Title: Small molecules in fresh vascular smooth muscle cell growth medium with 5% fetal bovine serum

This is complete vascular smooth muscle cell growth medium, supplemented with growth factors and 5% fetal bovine serum, analysed before any contact with cells. It was measured as the baseline for medium conditioned by primary human pulmonary artery smooth muscle cells. Metabolites were extracted with cold methanol and measured by HILIC LC-MS.

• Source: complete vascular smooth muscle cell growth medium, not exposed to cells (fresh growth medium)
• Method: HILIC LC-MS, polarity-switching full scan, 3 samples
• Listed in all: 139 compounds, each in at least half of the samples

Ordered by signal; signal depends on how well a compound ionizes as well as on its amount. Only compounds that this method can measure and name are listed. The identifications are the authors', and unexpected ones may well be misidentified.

Leucine or Isoleucine; Glutamine; Pyroglutamic acid; Valine; Choline; Lysine; Nicotinamide; Pantothenic acid; Arginine; Leucine; Histidine; Hexose; Isoleucine; Thiamine; Phenylalanine; Creatinine; Sorbitol.
Betaine; Succinic acid; Proline; Lactic acid; Pyruvic acid; Inositol; Creatine; Methionine; Malic acid; Aspartic acid; Uric acid; Xanthine; Serine; 2-Hydroxyglutaric acid; Glutamic acid; Carnitine; Tryptophan.
Citric acid or Isocitric acid; Tyrosine; Allantoin; Uracil; Fumaric acid or Maleic acid; Threonine; Hippuric acid; Asparagine; ADMA; Ornithine; CAR 2:0; Uridine; Propionic acid; Alanine; Taurine; Hypoxanthine; Glycerophosphocholine.
CAR 4:0; Oxalic acid; Adenine; CAR 3:0; SDMA; Glycine; Hydroxyproline; 3-Methyladipic acid or Pimelic acid; 2-Oxoglutaric acid; Thymine; NMMA; CAR 5:0; Quinolinic acid; Erythronic acid; Malonic acid; Phenylacetic acid; Kynurenic acid.
Citrulline; Adipic acid; Carnosine; Glucuronic acid; Glyceric acid; Aconitic acid; Dimethylglycine; Lactose or Sucrose or Trehalose; Salicyluric acid; Methionine sulfoxide; Glycodeoxycholic acid or Glycochenodeoxycholic acid; Azelaic acid; beta-Alanine; Catechol; Ascorbic acid; Suberic acid; Isovaleric acid.
Xanthosine; 4-Methylcatechol; Serotonin; Ribothymidine; 3,4-Dihydroxyphenylglycol; 2-Aminoadipic acid; LPC 16:0; Sebacic acid; CAR 6:0; Eicosapentaenoic acid; 3-Hydroxyanthranilic acid; Homovanillic acid; SM 34:1;O2; CAR 5:0;DC; Acetylcholine; N6-Acetyllysine; 1-Methyladenosine.
1-Methylnicotinamide; Cytosine; Indolelactic acid; CAR 5:1; 2'-Deoxycytidine; CAR 4:0;OH; 4-Pyridoxic acid; Adenosine; Anserine; N-Carbamoyl-beta-alanine; Urocanic acid; CAR 7:0; 3-Dehydroxycarnitine; SM with a 18:0 acyl chain; CAR 18:1; LPC 16:1; LPC 18:0.
LPC 18:2; Cystathionine; Cytidine; Biotin; LPC 22:6; LPC 20:4; LPC 14:0; SM 34:2;O2; Cyclohexylamine; Inosine; N-Acetylornithine; Phosphocholine; Myristoleic acid; Cortisol; Guanine; Nicotinic acid; Guanidinoacetic acid.
N-Acetylleucine; Pterin; Bilirubin.

Free amino acids from the basal medium dominate the list, led by the branched-chain amino acids, glutamine and lysine, with choline, nicotinamide, pantothenate and thiamine alongside them as vitamin components. Pyroglutamic acid ranks high, and much of it may come from spontaneous cyclisation of glutamine. Some minor compounds probably come from the serum supplement, not the basal formulation.